**Plasma metabolites after polytrauma and hemorrhagic shock versus sham in pigs, at the end of shock**

Male Yorkshire pigs received blast traumatic brain injury, bilateral open femur fractures and severe pressure-targeted hemorrhagic shock, and were compared with sham-operated animals under the same anesthesia. Plasma was sampled at the end of the shock phase and analyzed by negative-mode LC-MS.

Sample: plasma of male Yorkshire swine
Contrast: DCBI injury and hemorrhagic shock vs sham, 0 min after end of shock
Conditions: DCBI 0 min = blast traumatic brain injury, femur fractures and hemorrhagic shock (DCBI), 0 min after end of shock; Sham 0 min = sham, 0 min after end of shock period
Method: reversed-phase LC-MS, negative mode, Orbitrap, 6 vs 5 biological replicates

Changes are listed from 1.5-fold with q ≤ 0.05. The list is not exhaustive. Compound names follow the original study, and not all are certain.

Of 25 compounds tested, 11 were higher and none lower in “DCBI 0 min” than in “Sham 0 min”.

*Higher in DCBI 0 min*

| molecule | fold change | consistent replicates |
| --- | --- | --- |
| Succinic acid | 18× | 6/6 |
| Lactic acid | 4.7× | 6/6 |
| Malic acid | 4.5× | 6/6 |
| Allantoin | 3.5× | 6/6 |
| Taurine | 3× | 6/6 |
| Arabitol | 3× | 6/6 |
| Fumaric acid | 2.2× | 6/6 |
| 2-Oxoglutaric acid | 2× | 6/6 |
| Dehydroascorbic acid | 1.7× | 6/6 |
| Itaconic acid | 1.7× | 6/6 |
| Phosphate | 1.6× | 6/6 |

The rise is led by the citric acid cycle intermediates succinate, malate, fumarate and 2-oxoglutarate together with lactate, a typical signature of tissue hypoxia during shock. Succinate accumulates when oxygen shortage stalls the respiratory chain and is released when blood flow returns.